dapB (4-hydroxy-tetrahydrodipicolinate reductase) in Staphylococcus aureus [Q9EZ11]

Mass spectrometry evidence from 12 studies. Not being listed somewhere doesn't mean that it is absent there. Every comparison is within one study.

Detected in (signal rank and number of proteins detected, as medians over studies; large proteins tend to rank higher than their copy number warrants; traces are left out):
- cultured cells [no. 880 of 1500 (8 studies, middle half 770 to 990)]

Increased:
- stationary phase vs exponential phase, in Staphylococcus aureus NCTC8325 cultures in Mueller-Hinton broth: 2.6× (n=4)
- sorafenib-resistant isolate (2nd) vs wild type, in Staphylococcus aureus NCTC 8325 cells grown in B medium: 2× (n=4)
- A549 cell infection environment vs TSB medium, in ciprofloxacin-resistant Staphylococcus aureus (strain NCTC 8325 background): 2.5× (n=3)
- 500 µM 2,2-dipyridyl (6 h) vs untreated, in Staphylococcus aureus USA300 LAC wild-type cells grown in TSB: 1.8× (n=3)
- 16 h vs 3 h of growth, in cells of Staphylococcus aureus USA300 LAC grown in TSB: 1.7× (n=4)

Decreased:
- ciprofloxacin-resistant vs ciprofloxacin-sensitive strain, both in TSB medium, in ciprofloxacin-resistant Staphylococcus aureus (strain NCTC 8325 background) vs ciprofloxacin-sensitive Staphylococcus aureus (strain NCTC 8325 background): 1.7× (n=3)
- monensin-resistant mutant 1 vs susceptible parent strain, in Staphylococcus aureus USA300 JE2 strains grown in Mueller-Hinton broth: 1.7× (n=2)
- monensin-resistant mutant 2 vs susceptible parent strain, in Staphylococcus aureus USA300 JE2 strains grown in Mueller-Hinton broth: 3× (n=2)
- monensin-resistant mutant 3 vs susceptible parent strain, in Staphylococcus aureus USA300 JE2 strains grown in Mueller-Hinton broth: 2.6× (n=2)
- monensin-resistant mutant 4 vs susceptible parent strain, in Staphylococcus aureus USA300 JE2 strains grown in Mueller-Hinton broth: 2.6× (n=2)
- growth in milk vs growth on bovine serum, in Staphylococcus aureus JE2 (MRSA) cultures grown on agar: 7.3× (n=5)

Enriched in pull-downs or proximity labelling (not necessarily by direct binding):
- PL11 probe enrichment vs DMSO, in probe-labelled proteins enriched from live Staphylococcus aureus USA300 TnpdxS cells: 2.2× (n=3)